# Proteins detected in tentacles of the magnificent sea anemone Heteractis magnifica

Tentacles were cut from wild-collected Heteractis magnifica sea anemones after a short period of aquarium acclimation, then frozen and extracted in a urea-based lysis buffer. In sea anemones, tentacles hold the densest concentration of nematocysts, the stinging organelles that deliver venom for prey capture and defence. Few sequences exist for this species, so most proteins were named by their match to the genome-derived proteins of a related anemone, Actinia tenebrosa, or to known anemone toxins.

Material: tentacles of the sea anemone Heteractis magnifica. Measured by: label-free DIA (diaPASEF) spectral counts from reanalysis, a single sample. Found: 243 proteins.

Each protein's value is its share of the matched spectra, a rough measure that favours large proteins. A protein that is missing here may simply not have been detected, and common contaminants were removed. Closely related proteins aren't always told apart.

Rank,Gene name,Protein,Organism,Amount (%)
1,hct-S6,Actinoporin,Radianthus crispa,3.9
2,iq2c1,PI-stichotoxin-Hcr2i,Radianthus crispa,3.9
3,LOC116301916,"Actin, cytoplasmic-like",Actinia tenebrosa,3.4
4,LOC116308157,"Spectrin alpha chain, non-erythrocytic 1-like",Actinia tenebrosa,3.3
5,hct-S27,Actinoporin,Radianthus crispa,2.5
6,LOC116303497,Tubulin beta chain,Actinia tenebrosa,2.4
7,LOC116299520,"Myosin heavy chain, striated muscle-like isoform X1",Actinia tenebrosa,2.2
8,LOC116302485,Major antigen-like,Actinia tenebrosa,2.1
9,LOC116305872,Filamin-A-like,Actinia tenebrosa,1.5
10,Q9U6X1,DELTA-stichotoxin-Hmg2a,Heteractis magnifica,1.4
11,LOC116290061,Spectrin beta chain,Actinia tenebrosa,1.3
12,LOC116307794,Myosin-10-like,Actinia tenebrosa,1.3
13,LOC116288695,Tubulin alpha chain,Actinia tenebrosa,1.2
14,LOC116307005,Uncharacterized protein LOC116307005,Actinia tenebrosa,1.2
15,His4,Histone H4,Drosophila melanogaster,1.2
16,LOC116305101,ATP synthase subunit beta,Actinia tenebrosa,0.87
17,C0HK71,Alpha-amylase inhibitor magnificamide,Heteractis magnifica,0.87
18,B2G331,TauPI-stichotoxin-Hcr2b,Radianthus crispa,0.75
19,LOC116301995,GRIP and coiled-coil domain-containing protein 2-like,Actinia tenebrosa,0.7
20,hct-S12,Actinoporin,Radianthus crispa,0.7
21,LOC116294151,Elongation factor 1-alpha,Actinia tenebrosa,0.7
22,LOC116295368,Protein disulfide-isomerase,Actinia tenebrosa,0.66
23,LOC116301725,Heat shock protein HSP 90-alpha-like,Actinia tenebrosa,0.66
24,LOC116305986,"Actin, cytoplasmic-like",Actinia tenebrosa,0.66
25,P08380,Delta-stichotoxin-Hmg4b,Heteractis magnifica,0.58
26,LOC116290152,Ankyrin-3-like,Actinia tenebrosa,0.54
27,LOC116299282,ATP synthase subunit alpha,Actinia tenebrosa,0.54
28,LOC116302482,Major antigen-like,Actinia tenebrosa,0.54
29,LOC116304195,Talin-2-like,Actinia tenebrosa,0.54
30,LOC116298213,Endoplasmic reticulum chaperone BIP,Actinia tenebrosa,0.54
31,LOC116291256,Myoferlin-like isoform X1,Actinia tenebrosa,0.5
32,LOC116289200,Uncharacterized protein LOC116289200,Actinia tenebrosa,0.5
33,LOC116298974,Microtubule-associated protein futsch-like,Actinia tenebrosa,0.46
34,C0HK72,PI-stichotoxin-Hmg3a,Heteractis magnifica,0.46
35,LOC116301252,40S ribosomal protein S3,Actinia tenebrosa,0.46
36,LOC116288652,Heat shock cognate 70 kDa protein-like,Actinia tenebrosa,0.46
37,LOC116297525,Guanine nucleotide-binding protein subunit beta-1,Actinia tenebrosa,0.46
38,Act87E,Actin-87E,Drosophila melanogaster,0.46
39,LOC116297980,Sodium/potassium-transporting ATPase subunit alpha,Actinia tenebrosa,0.46
40,LOC116292858,Failed axon connections homolog,Actinia tenebrosa,0.46
41,LOC116301417,Ras-related protein Rab-7a,Actinia tenebrosa,0.41
42,P0DV05,PI-stichotoxin-Hcr2o,Radianthus crispa,0.41
43,LOC116303168,Radixin-like,Actinia tenebrosa,0.41
44,LOC116288771,Fructose-bisphosphate aldolase,Actinia tenebrosa,0.41
45,LOC116303629,Tropomyosin-like,Actinia tenebrosa,0.41
46,LOC116298539,Voltage-dependent anion-selective channel protein 2-like,Actinia tenebrosa,0.41
47,LOC116288924,Band 4.1-like protein 1,Actinia tenebrosa,0.41
48,LOC116300252,Gelsolin-like protein 1 isoform X1,Actinia tenebrosa,0.37
49,LOC116297236,Fascin,Actinia tenebrosa,0.37
50,His3.3A,Histone H3.3A,Drosophila melanogaster,0.37
51,LOC116302216,Glutamate dehydrogenase,Actinia tenebrosa,0.37
52,LOC116297587,histidine--tRNA ligase,Actinia tenebrosa,0.37
53,O16846,Kappa-stichotoxin-Hmg1a,Heteractis magnifica,0.37
54,LOC116304834,Peroxiredoxin-6-like,Actinia tenebrosa,0.37
55,LOC116302752,vesicle-fusing ATPase,Actinia tenebrosa,0.37
56,LOC116303070,phosphoenolpyruvate carboxykinase (GTP),Actinia tenebrosa,0.37
57,C0HK73,PI-stichotoxin-Hmg3b,Heteractis magnifica,0.33
58,LOC116292312,Peptidyl-prolyl cis-trans isomerase,Actinia tenebrosa,0.33
59,RpL40,Ubiquitin-ribosomal protein eL40 fusion protein,Drosophila melanogaster,0.33
60,His2B,Histone H2B,Drosophila melanogaster,0.33
61,LOC116309075,RNA-binding protein 25-like isoform X1,Actinia tenebrosa,0.33
62,LOC116304863,Endoplasmin-like,Actinia tenebrosa,0.33
63,LOC116290234,Transgelin,Actinia tenebrosa,0.33
64,LOC116295442,Large ribosomal subunit protein uL14,Actinia tenebrosa,0.33
65,LOC116289167,"Aldehyde dehydrogenase, mitochondrial-like",Actinia tenebrosa,0.33
66,LOC116303332,Clathrin heavy chain,Actinia tenebrosa,0.33
67,LOC116297027,Alpha-actinin-1-like,Actinia tenebrosa,0.33
68,LOC116294198,Translation elongation factor 2-like,Actinia tenebrosa,0.33
69,LOC116297526,Enolase,Actinia tenebrosa,0.33
70,LOC116307187,Tight junction protein ZO-1-like isoform X1,Actinia tenebrosa,0.33
71,LOC116303639,Isocitrate dehydrogenase,Actinia tenebrosa,0.33
72,LOC116293213,Myosin regulatory light chain 12B-like,Actinia tenebrosa,0.29
73,LOC116293823,Vinculin,Actinia tenebrosa,0.29
74,LOC116294664,Uncharacterized protein LOC116294664 isoform X1,Actinia tenebrosa,0.29
75,LOC116305384,protein disulfide-isomerase,Actinia tenebrosa,0.29
76,LOC116297489,Myosin-2 essential light chain-like,Actinia tenebrosa,0.29
77,LOC116294454,Citrate synthase,Actinia tenebrosa,0.29
78,LOC116297462,Sorting nexin-2,Actinia tenebrosa,0.29
79,LOC116301225,Sorting nexin,Actinia tenebrosa,0.29
80,LOC116302554,Uncharacterized protein LOC116302554,Actinia tenebrosa,0.29
81,LOC116292719,Calpain-B-like isoform X1,Actinia tenebrosa,0.29
82,LOC116303995,RNA helicase,Actinia tenebrosa,0.29
83,His2Av,Histone H2A.v,Drosophila melanogaster,0.29
84,LOC116302337,thioredoxin-dependent peroxiredoxin,Actinia tenebrosa,0.25
85,LOC116288077,Death-associated protein kinase 3-like,Actinia tenebrosa,0.25
86,LOC116308019,Nesprin-1-like,Actinia tenebrosa,0.25
87,LOC116305890,10-formyltetrahydrofolate dehydrogenase,Actinia tenebrosa,0.25
88,LOC116299279,"Fructose-1,6-bisphosphatase isozyme 2",Actinia tenebrosa,0.25
89,LOC116299355,Carbonic anhydrase,Actinia tenebrosa,0.25
90,LOC116290080,Far upstream element-binding protein 3-like isoform X1,Actinia tenebrosa,0.25
91,LOC116296731,"60 kDa heat shock protein, mitochondrial-like",Actinia tenebrosa,0.25
92,LOC116293970,Coronin,Actinia tenebrosa,0.25
93,LOC116290923,thioredoxin-dependent peroxiredoxin,Actinia tenebrosa,0.25
94,LOC116286412,small monomeric GTPase,Actinia tenebrosa,0.25
95,P0DL86,PI-stichotoxin-Hcr2h,Radianthus crispa,0.25
96,LOC116308665,Flotillin-1-like,Actinia tenebrosa,0.25
97,LOC116302200,T-complex protein 1 subunit eta,Actinia tenebrosa,0.25
98,LOC116307558,F-actin-capping protein subunit alpha,Actinia tenebrosa,0.25
99,LOC116288931,Flotillin-2a-like,Actinia tenebrosa,0.25
100,LOC116306116,Uncharacterized protein LOC116306116,Actinia tenebrosa,0.21
101,LOC116306921,40S ribosomal protein S10-like,Actinia tenebrosa,0.21
102,LOC116305326,Superoxide dismutase,Actinia tenebrosa,0.21
103,LOC116303685,F-actin-capping protein subunit beta,Actinia tenebrosa,0.21
104,LOC116301251,Glutamate dehydrogenase,Actinia tenebrosa,0.21
105,LOC116305465,Ras-like GTP-binding protein RHO,Actinia tenebrosa,0.21
106,LOC116293642,Multifunctional protein ADE2-like,Actinia tenebrosa,0.21
107,LOC116301898,Adenylate kinase,Actinia tenebrosa,0.21
108,LOC116295717,Tropomyosin-2-like,Actinia tenebrosa,0.21
109,LOC116307094,Glucosamine-6-phosphate isomerase,Actinia tenebrosa,0.21
110,LOC116286972,Sorting nexin-3,Actinia tenebrosa,0.21
111,LOC116290562,Zinc finger RNA-binding protein-like,Actinia tenebrosa,0.21
112,LOC116289095,"C-1-tetrahydrofolate synthase, cytoplasmic",Actinia tenebrosa,0.21
113,LOC116289398,T-complex protein 1 subunit beta,Actinia tenebrosa,0.21
114,LOC116290889,Major vault protein,Actinia tenebrosa,0.21
115,LOC116294059,Serine/threonine-protein kinase Sgk1-like isoform X1,Actinia tenebrosa,0.21
116,LOC116295634,Prohibitin,Actinia tenebrosa,0.21
117,LOC116298306,Collagen alpha-4(VI) chain-like isoform X1,Actinia tenebrosa,0.21
118,LOC116301142,14-3-3-like protein 2,Actinia tenebrosa,0.21
119,LOC116289565,Actin-related protein 2,Actinia tenebrosa,0.21
120,LOC116287357,Uncharacterized protein LOC116287357,Actinia tenebrosa,0.21
121,LOC116304669,Bifunctional purine biosynthesis protein ATIC,Actinia tenebrosa,0.21
122,LOC116302738,Ras-related protein Rab-1A,Actinia tenebrosa,0.21
123,LOC116299831,Catenin alpha-2-like,Actinia tenebrosa,0.21
124,LOC116299112,Adenosylhomocysteinase,Actinia tenebrosa,0.21
125,LOC116306804,Tropomyosin-1-like,Actinia tenebrosa,0.17
126,LOC116306387,Fimbrin,Actinia tenebrosa,0.17
127,LOC116301872,Uncharacterized protein LOC116301872 isoform X1,Actinia tenebrosa,0.17
128,LOC116297553,Nucleoside diphosphate kinase,Actinia tenebrosa,0.17
129,LOC116294631,Large ribosomal subunit protein uL22,Actinia tenebrosa,0.17
130,actb,"Actin, cytoplasmic 1",Xenopus laevis,0.17
131,h2ax,Histone H2AX,Xenopus laevis,0.17
132,LOC116290139,Uncharacterized protein LOC116290139,Actinia tenebrosa,0.17
133,LOC116287876,Serine/threonine-protein phosphatase,Actinia tenebrosa,0.17
134,LOC116288374,Malate dehydrogenase,Actinia tenebrosa,0.17
135,LOC116296815,Alpha-adducin-like,Actinia tenebrosa,0.17
136,LOC116296285,Lethal(2) giant larvae protein homolog 1-like isoform X1,Actinia tenebrosa,0.17
137,LOC116300146,Glyceraldehyde-3-phosphate dehydrogenase,Actinia tenebrosa,0.17
138,LOC116301526,Methanethiol oxidase,Actinia tenebrosa,0.17
139,Arf1,ADP-ribosylation factor 1,Drosophila melanogaster,0.17
140,LOC116306100,Lamin-A-like isoform X1,Actinia tenebrosa,0.17
141,LOC116306201,Actin-related protein 3,Actinia tenebrosa,0.17
142,LOC116307235,Malate synthase,Actinia tenebrosa,0.17
143,LOC116301964,Alpha-centractin,Actinia tenebrosa,0.17
144,LOC116293802,"Medium-chain specific acyl-CoA dehydrogenase, mitochondrial",Actinia tenebrosa,0.17
145,ran,GTP-binding nuclear protein Ran,Xenopus laevis,0.17
146,LOC116294928,protein-tyrosine-phosphatase,Actinia tenebrosa,0.17
147,LOC116287354,Small ribosomal subunit protein eS1,Actinia tenebrosa,0.17
148,LOC116290008,Uncharacterized protein LOC116290008,Actinia tenebrosa,0.17
149,LOC116290685,40S ribosomal protein S4,Actinia tenebrosa,0.17
150,LOC116290617,"Gelsolin, cytoplasmic-like",Actinia tenebrosa,0.17
151,Rab2,Ras-related protein Rab-2,Drosophila melanogaster,0.17
152,LOC116287372,Polyadenylate-binding protein,Actinia tenebrosa,0.17
153,LOC116289914,Staphylococcal nuclease domain-containing protein 1,Actinia tenebrosa,0.17
154,LOC116293513,Dihydropyrimidine dehydrogenase,Actinia tenebrosa,0.17
155,LOC116293889,Dolichyl-diphosphooligosaccharide--protein glycosyltransferase 48 kDa subunit,Actinia tenebrosa,0.17
156,LOC116286530,"Alpha-aminoadipic semialdehyde synthase, mitochondrial-like",Actinia tenebrosa,0.17
157,LOC116294648,ADP/ATP translocase,Actinia tenebrosa,0.17
158,LOC116300021,Pyruvate kinase,Actinia tenebrosa,0.17
159,LOC116303938,Caspase-3-like isoform X1,Actinia tenebrosa,0.17
160,LOC116302305,Heterogeneous nuclear ribonucleoprotein R-like,Actinia tenebrosa,0.17
161,LOC116300238,Transaldolase,Actinia tenebrosa,0.17
162,LOC116301764,Protein disulfide-isomerase,Actinia tenebrosa,0.17
163,LOC116301855,Uncharacterized protein LOC116301855,Actinia tenebrosa,0.17
164,LOC116301312,Histidine triad nucleotide-binding protein 1-like,Actinia tenebrosa,0.17
165,LOC116297210,Vacuolar proton pump subunit B,Actinia tenebrosa,0.17
166,LOC116307796,Aminopeptidase,Actinia tenebrosa,0.12
167,Rpt2,26S proteasome regulatory subunit 4,Drosophila melanogaster,0.12
168,LOC116308481,Annexin,Actinia tenebrosa,0.12
169,LOC116308416,Cleavage and polyadenylation specificity factor subunit 5,Actinia tenebrosa,0.12
170,LOC116308233,Prefoldin subunit 6-like,Actinia tenebrosa,0.12
171,LOC116307496,Receptor expression-enhancing protein,Actinia tenebrosa,0.12
172,LOC116306839,Copine-3,Actinia tenebrosa,0.12
173,LOC116307086,Argininosuccinate synthase,Actinia tenebrosa,0.12
174,LOC116305383,Protocadherin-like protein,Actinia tenebrosa,0.12
175,LOC116305449,Mitochondrial-processing peptidase subunit beta,Actinia tenebrosa,0.12
176,LOC116305270,Chloride intracellular channel exc-4-like,Actinia tenebrosa,0.12
177,LOC116306122,T-complex protein 1 subunit gamma,Actinia tenebrosa,0.12
178,LOC116305499,Neurogenic locus notch homolog protein 1-like isoform X1,Actinia tenebrosa,0.12
179,LOC116306163,Probable aminopeptidase NPEPL1,Actinia tenebrosa,0.12
180,LOC116296927,RNA-binding protein RO60,Actinia tenebrosa,0.12
181,LOC116286447,"Cytochrome c oxidase subunit 5A, mitochondrial",Actinia tenebrosa,0.12
182,LOC116287257,Coatomer subunit delta,Actinia tenebrosa,0.12
183,LOC116306798,Unconventional myosin-VI-like isoform X1,Actinia tenebrosa,0.12
184,LOC116306158,Serine-arginine protein 55-like,Actinia tenebrosa,0.12
185,LOC116305206,Sorcin-like isoform X1,Actinia tenebrosa,0.12
186,LOC116305289,Oligomycin sensitivity conferral protein,Actinia tenebrosa,0.12
187,LOC116305119,40S ribosomal protein S8,Actinia tenebrosa,0.12
188,LOC116304967,Arachidonate 5-lipoxygenase-like,Actinia tenebrosa,0.12
189,LOC116301324,Deleted in malignant brain tumors 1 protein-like,Actinia tenebrosa,0.12
190,LOC116298860,Large ribosomal subunit protein eL38,Actinia tenebrosa,0.12
191,LOC116300149,Phenylalanine--tRNA ligase beta subunit,Actinia tenebrosa,0.12
192,LOC116298102,Ribosomal protein,Actinia tenebrosa,0.12
193,LOC116298423,Guanine nucleotide-binding protein subunit alpha-12-like,Actinia tenebrosa,0.12
194,LOC116298165,ATP synthase F1 subunit epsilon,Actinia tenebrosa,0.12
195,LOC116297861,"Cytochrome c oxidase subunit 4 isoform 1, mitochondrial-like",Actinia tenebrosa,0.12
196,LOC116304926,Endophilin-B1-like isoform X1,Actinia tenebrosa,0.12
197,LOC116294961,Reticulocalbin-3,Actinia tenebrosa,0.12
198,LOC116290245,Myophilin-like,Actinia tenebrosa,0.12
199,LOC116290960,Small ribosomal subunit protein uS10,Actinia tenebrosa,0.12
200,LOC116305138,Succinate--CoA ligase,Actinia tenebrosa,0.12
201,LOC116301653,26S proteasome regulatory subunit 10B,Actinia tenebrosa,0.12
202,LOC116304452,Pleckstrin homology domain-containing family F member 2-like,Actinia tenebrosa,0.12
203,LOC116290636,Septin,Actinia tenebrosa,0.12
204,LOC116294897,Proteasome subunit alpha type,Actinia tenebrosa,0.12
205,LOC116293840,Protein lin-7 homolog,Actinia tenebrosa,0.12
206,LOC116294281,Small ribosomal subunit protein uS2,Actinia tenebrosa,0.12
207,LOC116293369,Uncharacterized protein LOC116293369,Actinia tenebrosa,0.12
208,LOC116289970,Large ribosomal subunit protein eL33,Actinia tenebrosa,0.12
209,LOC116292641,AP complex subunit beta,Actinia tenebrosa,0.12
210,LOC116292297,Adenylyl cyclase-associated protein,Actinia tenebrosa,0.12
211,LOC116290901,Vigilin-like,Actinia tenebrosa,0.12
212,LOC116290634,Dolichyl-diphosphooligosaccharide--protein glycosyltransferase subunit 1,Actinia tenebrosa,0.12
213,LOC116304172,Mechanosensory protein 2-like,Actinia tenebrosa,0.12
214,LOC116288075,Titin-like isoform X3,Actinia tenebrosa,0.12
215,LOC116287940,Beta-hexosaminidase,Actinia tenebrosa,0.12
216,LOC116289897,cGMP-dependent protein kinase,Actinia tenebrosa,0.12
217,LOC116289578,arginine--tRNA ligase,Actinia tenebrosa,0.12
218,LOC116287870,Malate dehydrogenase,Actinia tenebrosa,0.12
219,LOC116288248,T-complex protein 1 subunit alpha,Actinia tenebrosa,0.12
220,LOC116304787,14-3-3-like protein,Actinia tenebrosa,0.12
221,LOC116300251,Gelsolin-like protein 1,Actinia tenebrosa,0.12
222,LOC116294737,Piwi-like protein 1,Actinia tenebrosa,0.12
223,LOC116295945,Elongation factor 1-gamma,Actinia tenebrosa,0.12
224,LOC116292892,Glycine-rich RNA-binding protein 10-like,Actinia tenebrosa,0.12
225,LOC116295784,MAGUK p55 subfamily member 6-like isoform X1,Actinia tenebrosa,0.12
226,LOC116302483,Major antigen-like,Actinia tenebrosa,0.12
227,LOC116302957,ATP-citrate synthase,Actinia tenebrosa,0.12
228,LOC116302716,RNA helicase,Actinia tenebrosa,0.12
229,LOC116302469,Myosin regulatory light polypeptide 9-like,Actinia tenebrosa,0.12
230,LOC116301868,Glutathione synthetase,Actinia tenebrosa,0.12
231,LOC116300912,60S ribosomal protein L4-like,Actinia tenebrosa,0.12
232,LOC116300680,Uncharacterized protein LOC116300680 isoform X1,Actinia tenebrosa,0.12
233,LOC116300145,Prohibitin,Actinia tenebrosa,0.12
234,LOC116299393,Serine/threonine-protein phosphatase,Actinia tenebrosa,0.12
235,LOC116299150,Calcyphosin-like protein,Actinia tenebrosa,0.12
236,LOC116300296,serine--tRNA ligase,Actinia tenebrosa,0.12
237,LOC116299720,"Dynein heavy chain, cytoplasmic",Actinia tenebrosa,0.12
238,LOC116296709,Adseverin-like,Actinia tenebrosa,0.12
239,LOC116297837,60S ribosomal protein L13,Actinia tenebrosa,0.12
240,LOC116294867,Protein transport protein SEC23,Actinia tenebrosa,0.12
241,LOC116293837,Arginine kinase-like,Actinia tenebrosa,0.12
242,LOC116295867,Programmed cell death protein 6,Actinia tenebrosa,0.12
243,LOC116307765,dihydropyrimidinase,Actinia tenebrosa,0.12

Pore-forming actinoporins and the Kunitz-type protease inhibitor toxin PI-stichotoxin-Hcr2i sit at the top alongside actin, spectrin, tubulin and myosin, which fits a tentacle built from muscular epithelium and packed with venom-producing cells. The amylase inhibitor magnificamide, a small peptide first described from this species, is also detected, as is DELTA-stichotoxin-Hmg2a at a lower level. Because most identifications rest on similarity to proteins of other species, closely related family members may be grouped under a single name.